HTRA2 (Serine protease HTRA2, mitochondrial) in Homo sapiens (entries 1 to 211 of 634)

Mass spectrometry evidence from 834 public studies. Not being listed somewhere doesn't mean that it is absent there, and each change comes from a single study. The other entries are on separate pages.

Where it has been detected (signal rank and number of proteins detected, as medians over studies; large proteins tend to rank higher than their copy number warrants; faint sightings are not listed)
• jejunal enteroids; no. 520 of 6700 (1 study)
• jejunal mucosa; no. 670 of 6400 (1 study)
• colon goblet cells; no. 960 of 6800 (1 study)
• occipital artery; no. 760 of 4200 (1 study)
• jejunal enterocytes; no. 930 of 6200 (1 study)
• iPSC-derived midbrain progenitor cells; no. 1100 of 6700 (1 study)
• PSN1 cells; no. 1300 of 8900 (1 study)
• temporal artery; no. 880 of 4200 (1 study)
• colon organoids; no. 1200 of 7500 (1 study)
• neural retina; no. 440 of 810 (1 study)
• HEK293A cells; no. 1000 of 4400 (1 study)
• HMC3 cells; no. 1400 of 8100 (2 studies, 930 to 1900)
• CD8+ CAR-T cells; no. 1300 of 6400 (1 study)
• kidney tubules; no. 1100 of 5000 (1 study)
• transplanted colon organoids; no. 1100 of 4700 (1 study)
• lung endothelial cells; no. 1500 of 8500 (1 study)
• kidney endothelial cells; no. 1500 of 8500 (1 study)
• VL-17A cells; no. 1300 of 6100 (1 study)
• liver endothelial cells; no. 1500 of 8400 (1 study)
• blood outgrowth endothelial cells; no. 1500 of 8300 (1 study)
• C3A cells; no. 980 of 3400 (1 study)
• intervertebral disc; no. 620 of 1400 (1 study)
• cardiac endothelial cells; no. 1600 of 8400 (1 study)
• Hs 578T cells; no. 1300 of 5600 (2 studies, 890 to 1700)
• brain endothelial cells; no. 1600 of 8500 (1 study)
• induced hepatocytes; no. 1400 of 5900 (1 study)
• pelvis bone marrow; no. 1300 of 5500 (1 study)
• TT cells; no. 1600 of 8100 (1 study)
• MEG-01 cells; no. 1600 of 7300 (2 studies, 570 to 2600)
• breast cell lines; no. 910 of 2300 (1 study)
• adrenal gland; no. 1600 of 6900 (2 studies, 1300 to 1900)
• left ventricle myocardium; no. 990 of 2700 (2 studies, 740 to 1200)
• HaCaT cells; no. 1800 of 8400 (3 studies, 1400 to 3100)
• primary hepatocytes; no. 1400 of 5400 (2 studies, 1400 to 1500)
• MDA-MB-435 cells; no. 880 of 2000 (1 study)
• HBLAK cells; no. 990 of 2400 (1 study)
• glioblastoma tumor; no. 1100 of 3100 (1 study)
• H1299 cells; no. 1800 of 7300 (3 studies, 1300 to 2000)
• UPMM2 cells; no. 1100 of 3000 (1 study)
• aortic smooth muscle cells; no. 1500 of 5300 (1 study)
• endothelial colony forming cells; no. 1900 of 8300 (1 study)
• OMM2.3 cells; no. 1200 of 3300 (1 study)
• sensorimotor cortex; no. 1200 of 3200 (1 study)
• heart; no. 1300 of 3500 (4 studies, 1000 to 2400)
• interventricular septum; no. 1600 of 5400 (1 study)
• LX-2 cells; no. 1900 of 7300 (2 studies, 1800 to 1900)
• occipital cortex; no. 1300 of 3800 (1 study)
• vertebra bone marrow; no. 1600 of 5400 (1 study)
• HEL cells; no. 1600 of 5500 (1 study)
• HepAD38 cells; no. 1500 of 4400 (1 study)
• left ventricle; no. 1600 of 5000 (5 studies, 1300 to 1800)
• HUVEC; no. 1900 of 7500 (4 studies, 1700 to 4300)
• intervertebral disc (Homo sapiens with Mycobacterium tuberculosis); no. 830 of 1400 (1 study)
• imBMEP-A cells; no. 1300 of 3500 (1 study)
• chronic lymphocytic leukemia cells; no. 1400 of 3800 (3 studies, 1300 to 1700)
• SaOS-2 cells; no. 1900 of 7000 (1 study)
• intestinal epithelial cell monolayers; no. 1700 of 5500 (1 study)
• thoracic aorta; no. 1900 of 6800 (1 study)
• hepatic stellate cells; no. 1900 of 6400 (1 study)
• LGG275 astrocytoma cells; no. 1700 of 5300 (1 study)
• HSMM-C3 cells; no. 1500 of 4100 (1 study)
• H460 cells; no. 1600 of 4800 (2 studies, 1200 to 2100)
• heart left ventricle; no. 1800 of 5500 (3 studies, 1800 to 2200)
• HEL92.1.7 cells; no. 1800 of 5800 (1 study)
• pheochromocytoma cells; no. 1500 of 3600 (1 study)
• NCI-H929 cells; no. 2200 of 8500 (1 study)
• pancreatic cancer cells; no. 1900 of 5900 (2 studies, 1500 to 2200)
• kidney; no. 1400 of 3600 (6 studies, 1000 to 1900)
• PEO1 cells; no. 1900 of 6300 (1 study)
• iPSC-derived cardiomyocytes; no. 1900 of 6100 (6 studies, 1700 to 3700)
• medulloblastoma tumor; no. 2200 of 8300 (1 study)
• SU.86.86 cells; no. 2200 of 7900 (1 study)
• bile duct; no. 1700 of 4600 (1 study)
• LPS141 cells; no. 2000 of 6600 (1 study)
• 1321N1 cells; no. 2600 of 11000 (1 study)
• medulloblastoma; no. 2200 of 7700 (2 studies)
• cerebellum; no. 1400 of 3100 (2 studies, 1100 to 1600)
• skeletal muscle; no. 1500 of 3600 (6 studies, 780 to 2000)
• SK-MEL-2 cells; no. 2000 of 6600 (1 study)
• right ventricle myocardium; no. 1300 of 2600 (1 study)
• DU145 cells; no. 2000 of 6200 (2 studies, 1600 to 2300)
• middle temporal gyrus; no. 1400 of 3200 (1 study)
• UPMM3 cells; no. 1400 of 3200 (1 study)
• HepaRG cells; no. 1200 of 2200 (2 studies, 740 to 1700)
• CD4+ T cells; no. 2200 of 7700 (2 studies, 1200 to 3300)
• peripheral blood leukemia cells; no. 1900 of 5600 (3 studies, 1700 to 2000)
• RH36 cells; no. 1700 of 4300 (1 study)
• pancreas; no. 2000 of 6200 (3 studies, 1500 to 3400)
• platelets; no. 1600 of 3800 (2 studies, 1100 to 2100)
• sperm; no. 1600 of 4000 (5 studies, 790 to 2500)
• KYSE-270 cells; no. 2400 of 8300 (1 study)
• skull bone marrow; no. 1700 of 4300 (1 study)
• skeletal muscle fibers; no. 1200 of 2300 (2 studies, 940 to 1600)
• hippocampal graft (Homo sapiens with Mus musculus); no. 2300 of 7600 (1 study)
• aortic valve; no. 1600 of 3800 (1 study)
• HepG2 cells; no. 2000 of 6000 (20 studies, middle half 1700 to 2600)
• skin tumor; no. 2100 of 6500 (1 study)
• COR-L24 cells; no. 2400 of 8500 (1 study)
• cultured cancer cells; no. 2400 of 8300 (1 study)
• WaGa cells (Homo sapiens with Merkel cell polyomavirus); no. 1700 of 4200 (1 study)
• peripheral blood AML blasts; no. 2000 of 5500 (1 study)
• liver sinusoidal endothelial cells; no. 2200 of 6800 (1 study)
• coronary artery endothelial cells; no. 1600 of 3900 (4 studies, 1500 to 3100)
• N/TERT-1 keratinocytes; no. 2200 of 6900 (1 study)
• Caco-2 cells; no. 1900 of 5200 (5 studies, 1300 to 3800)
• A1847 cells; no. 1800 of 4400 (1 study)
• K562 cells; no. 2100 of 6000 (20 studies, middle half 1800 to 3200)
• rectal cancer; no. 1700 of 4000 (1 study)
• SCC61 cells; no. 1500 of 3300 (1 study)
• iPSC-derived dopaminergic neurons; no. 2500 of 8800 (1 study)
• diffuse intrinsic pontine glioma cells; no. 1400 of 2600 (1 study)
• glioblastoma primary cells; no. 1500 of 3200 (1 study)
• craniopharyngioma; no. 2000 of 5300 (1 study)
• bone marrow reticulocytes; no. 1100 of 1700 (1 study)
• aortic endothelial cells; no. 2100 of 6100 (2 studies, 1700 to 2600)
• hepatocytes; no. 1600 of 3500 (7 studies, 1300 to 1800)
• SK-N-BE(2) cells (Homo sapiens with Human alphaherpesvirus 3); no. 2100 of 5600 (1 study)
• prostate tumor orthograft (Homo sapiens with Mus musculus); no. 1500 of 3000 (1 study)
• AML cells; no. 2100 of 5800 (4 studies, 1700 to 2300)
• OPM-2 cells; no. 2500 of 8100 (1 study)
• lung microvascular endothelial cells; no. 1900 of 4600 (1 study)
• skin organoid epidermis; no. 2400 of 7100 (1 study)
• internal thoracic artery endothelial cells; no. 1600 of 3000 (1 study)
• colorectal tumor; no. 2500 of 8000 (2 studies, 2400 to 2700)
• granulosa cells; no. 2000 of 5200 (2 studies, 1600 to 2500)
• BeWo b30 cells; no. 1800 of 4000 (1 study)
• MM.1S cells; no. 2300 of 6400 (6 studies, 1100 to 4700)
• MIA PaCa-2 cells; no. 2100 of 5600 (8 studies, middle half 1700 to 2500)
• entorhinal cortex; no. 2000 of 4800 (1 study)
• cerebral cortex; no. 2100 of 5500 (4 studies, 1700 to 3100)
• prefrontal cortex; no. 2000 of 5100 (2 studies, 1100 to 3000)
• mobilized peripheral blood CD34+ cells; no. 2600 of 8300 (1 study)
• leukemic stem/progenitor cells; no. 2600 of 7800 (1 study)
• CuFi-5 cells; no. 1700 of 3700 (1 study)
• NB1 cells; no. 2600 of 8300 (2 studies, 2400 to 2800)
• KCNR cells; no. 2700 of 8700 (1 study)
• iPSC-derived astrocytes; no. 2400 of 6800 (4 studies, 940 to 3100)
• U2OS cells; no. 2400 of 6600 (13 studies, middle half 2000 to 2900)
• liver; no. 2000 of 4800 (17 studies, middle half 1700 to 2500)
• right atrium; no. 2100 of 5200 (2 studies, 2000 to 2200)
• Ramos cells; no. 2400 of 6600 (3 studies, 2300 to 4500)
• JSQ-3 cells; no. 1700 of 3300 (1 study)
• differentiated neural progenitor cells; no. 2300 of 5900 (1 study)
• adipocytes; no. 1800 of 3700 (2 studies, 950 to 2600)
• OMM2.5 cells; no. 1700 of 3400 (1 study)
• HEK293 Flp-In cells; no. 2700 of 8400 (1 study)
• subcutaneous adipose tissue; no. 2000 of 4800 (2 studies, 1900 to 2200)
• kidney cortex; no. 2000 of 4600 (2 studies)
• brainstem; no. 1900 of 4000 (1 study)
• NCI-H2030 cells; no. 2200 of 5600 (2 studies, 1900 to 2500)
• H441 cells; no. 2600 of 7700 (2 studies, 2200 to 3100)
• H1975 cells; no. 1600 of 3000 (1 study)
• left atrium; no. 2200 of 5300 (1 study)
• iPSC-derived midbrain dopaminergic neurons; no. 2400 of 6800 (2 studies, 1800 to 3100)
• iPSC-derived macrophages; no. 2200 of 5300 (3 studies, 2000 to 2600)
• choroid plexus organoids; no. 2400 of 6300 (1 study)
• MDA-MB-231 cells; no. 2200 of 5700 (21 studies, middle half 1800 to 3400)
• HD-MB03 cells; no. 2000 of 4300 (2 studies, 1200 to 2700)
• LUHMES cells; no. 2100 of 4700 (2 studies)
• peripheral blood mononuclear cells; no. 2300 of 6100 (4 studies, 1300 to 3900)
• frontal cortex; no. 1900 of 4100 (3 studies, 1400 to 2000)
• H4 neuroglioma cells; no. 1800 of 3500 (1 study)
• PeTa cells; no. 1800 of 3700 (1 study)
• iPSC-derived endothelial cells; no. 2500 of 6700 (1 study)
• U251 cells; no. 2200 of 5400 (3 studies, 2200 to 3200)
• RPE1 cells; no. 1600 of 2900 (1 study)
• myocardium; no. 1600 of 2800 (1 study)
• AML blasts; no. 2300 of 5800 (2 studies, 2200 to 2400)
• EBC-1 cells; no. 2600 of 7100 (1 study)
• HEK293 cells; no. 2600 of 7000 (27 studies, middle half 2000 to 3000)
• cardiac organoids; no. 2200 of 5000 (2 studies, 1800 to 2600)
• substantia nigra; no. 2200 of 5000 (2 studies, 1900 to 2400)
• brown adipocytes; no. 1700 of 3100 (1 study)
• LS174T cells; no. 2400 of 6000 (1 study)
• HEK293T cells; no. 2500 of 6300 (27 studies, middle half 1900 to 2900)
• MCF10A cells; no. 2600 of 6800 (6 studies, 2100 to 3700)
• JJN-3 cells; no. 2900 of 8400 (1 study)
• hepatocyte spheroids; no. 1800 of 3200 (3 studies, 180 to 2500)
• low-grade serous ovarian carcinoma cell lines; no. 2300 of 5500 (1 study)
• cancer-associated fibroblasts; no. 2600 of 6700 (2 studies, 2200 to 3000)
• cultured adipocytes; no. 2400 of 6000 (1 study)
• SW1463 cells; no. 2900 of 8600 (1 study)
• gingival fibroblasts (Homo sapiens with Human alphaherpesvirus 1); no. 2300 of 5200 (1 study)
• QBI-293 cells; no. 2600 of 7000 (1 study)
• cardiac microtissue; no. 1800 of 3300 (1 study)
• premotor cortex; no. 1900 of 3700 (1 study)
• UT-7 cells; no. 2400 of 5900 (1 study)
• D283 Med cells; no. 3100 of 9600 (1 study)
• ABC-1 cells; no. 1800 of 3300 (1 study)
• lung tumor; no. 2400 of 5700 (4 studies, 1700 to 3200)
• articular chondrocytes; no. 2700 of 7200 (1 study)
• PC-3 cells; no. 2600 of 6400 (7 studies, 1900 to 3300)
• perirhinal cortex; no. 2300 of 4900 (1 study)
• colorectal adenoma; no. 2300 of 5200 (2 studies, 2000 to 2600)
• HSC-6 cells; no. 1800 of 3200 (1 study)
• SK-MEL-239 cells; no. 2200 of 4700 (1 study)
• CD34+ hematopoietic stem/progenitor cells; no. 2700 of 7000 (1 study)
• HT-29 cells; no. 3000 of 8300 (4 studies, 2300 to 4000)
• DKFZ-BT66 cells; no. 2500 of 5700 (1 study)
• Flp-In T-REx 293 cells; no. 3000 of 8300 (1 study)
• THP-1 macrophages; no. 2300 of 5200 (4 studies, 1700 to 3200)
• HT-1080 cells; no. 3000 of 8200 (3 studies, 2200 to 4100)
• enteroids; no. 2600 of 6300 (1 study)
• UPMD2 cells; no. 1800 of 3200 (1 study)
• HK-2 cells; no. 2200 of 4600 (2 studies, 1800 to 2600)
• OV231 cells; no. 2800 of 7200 (1 study)
• BE(2)-C cells; no. 2800 of 7400 (1 study)
• keratinocytes; no. 2200 of 4400 (2 studies, 1900 to 2400)
• pancreatic β-like cell spheroids; no. 1600 of 2400 (1 study)
• WM-266-4 cells; no. 1600 of 2500 (1 study)
• triple-negative breast cancer cells; no. 1600 of 2300 (1 study)